# nep-17, NEPrilysin metallopeptidase family in Caenorhabditis elegans

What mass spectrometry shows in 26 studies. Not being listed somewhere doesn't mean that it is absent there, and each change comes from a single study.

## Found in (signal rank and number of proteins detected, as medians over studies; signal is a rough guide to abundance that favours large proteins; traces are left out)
- intestine | no. 45 of 2100 (1 study)
- whole body | no. 370 of 5100 (5 studies, 210 to 790)
- young adult | no. 320 of 3000 (4 studies, 89 to 560)
- L4 larva | no. 260 of 1700 (1 study)
- whole animal | no. 560 of 4700 (4 studies, 380 to 1100)
- larva | no. 560 of 3300 (1 study)
- whole organism | no. 710 of 4100 (6 studies, 260 to 910)
- adult worm | no. 770 of 2100 (1 study)
- dauer larva | no. 1800 of 3100 (1 study)

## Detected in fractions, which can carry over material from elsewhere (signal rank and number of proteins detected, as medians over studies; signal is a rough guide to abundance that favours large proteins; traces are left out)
- whole animal, polysomes | no. 170 of 2900 (1 study)
- whole animal, insoluble fraction | no. 610 of 3900 (1 study)

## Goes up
- L3 larvae (exiting dauer) vs dauer larvae, in whole daf-2(e1370) mutant Caenorhabditis elegans larvae: 23-fold (n=3)
- added Sip1 vs no added chaperone, in insoluble fraction of lysate from non-synchronized hsp-17 deletion Caenorhabditis elegans heated at 37 °C: 1.7-fold (n=4)

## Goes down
- adult day 10 vs adult day 1, in single whole adult Caenorhabditis elegans worms: 2.7-fold (n=10)
- adult day 5 vs adult day 1, in single whole adult Caenorhabditis elegans worms: 2.1-fold (n=11)
- GCN1 mutant vs wild type, young, in polysome fraction of Caenorhabditis elegans: 1.8-fold (n=3)
- day 5 vs day 1 of adulthood, wild type, in whole adult C. elegans worms: 2-fold (n=4)
- day 15 vs day 1 of adulthood, wild type, in whole adult C. elegans worms: 2.6-fold (n=4)
- tif-1A RNAi vs control RNAi at adult day 12, in whole adult Caenorhabditis elegans worms fed E. coli HT115: 2-fold (n=5)

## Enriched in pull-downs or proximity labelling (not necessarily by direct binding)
- anti-Lys48-linked polyubiquitin IP vs anti-FLAG control IP, in immunoprecipitates from wild-type Caenorhabditis elegans at day 5 of adulthood: quantified only in K48 polyUb IP (n=3)
- Sip1 pull-down vs pre-immune serum control, at 37 °C, in antiserum co-immunoprecipitations from lysate of mixed-stage Caenorhabditis elegans worms: quantified only in Sip1 37 °C (n=3)
- Hsp16.2 pull-down vs pre-immune serum control, at 37 °C, in antiserum co-immunoprecipitations from lysate of mixed-stage Caenorhabditis elegans worms: quantified only in Hsp16.2 37 °C (n=3)
- TurboID::PRG-1 pull-down vs TurboID::PIE-1 3'UTR control, in TurboID proximity-labelling pull-downs from adult Caenorhabditis elegans: 2.7-fold (n=3)

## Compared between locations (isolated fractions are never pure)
- gonad vs intestine, single-worm tissue, in Caenorhabditis elegans: 1300-fold lower (n=6)
- gonad vs intestine, tissue pooled from five worms, in Caenorhabditis elegans: 1300-fold lower (n=4)